# RyR – Ryanodine receptor, Drosophila melanogaster

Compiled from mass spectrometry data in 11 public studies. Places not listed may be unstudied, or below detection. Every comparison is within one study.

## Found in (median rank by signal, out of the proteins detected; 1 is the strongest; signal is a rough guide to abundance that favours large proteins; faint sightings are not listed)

- flight muscle: rank 68 of 2200 (1 study)
- prepupa: rank 410 of 6900 (1 study)
- whole body: rank 500 of 4300 (2 studies, 440 to 560)
- head: rank 680 of 4600 (4 studies, 290 to 1800)
- female reproductive tract: rank 560 of 1700 (1 study)
- larva: rank 1300 of 5100 (2 studies, 370 to 2200)
- testis: rank 3600 of 5700 (1 study)

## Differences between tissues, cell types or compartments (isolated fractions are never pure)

- jump muscle vs flight muscle, in Drosophila melanogaster: 2.2× higher (n=2)